**Plastin-3 (pls3), Danio rerio**

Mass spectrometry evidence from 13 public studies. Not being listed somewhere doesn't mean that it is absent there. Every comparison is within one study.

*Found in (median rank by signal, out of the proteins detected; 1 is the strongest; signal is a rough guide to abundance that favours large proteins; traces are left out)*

- PAC2 cells	#160 of 6400 (1 study)
- sperm	#170 of 4700 (1 study)
- liver	#250 of 3000 (2 studies)
- larva	#340 of 3500 (2 studies, 280 to 390)
- gastrointestinal tract	#270 of 1700 (1 study)
- embryo	#580 of 7700 (1 study)
- atrium	#690 of 5300 (1 study)
- testis	#360 of 1100 (1 study)
- endothelial cells	#480 of 2000 (1 study)
- eye	#590 of 2700 (1 study)
- larval trunk	#870 of 5700 (1 study)
- ventricle	#840 of 5000 (1 study)
- retina	#860 of 1300 (1 study)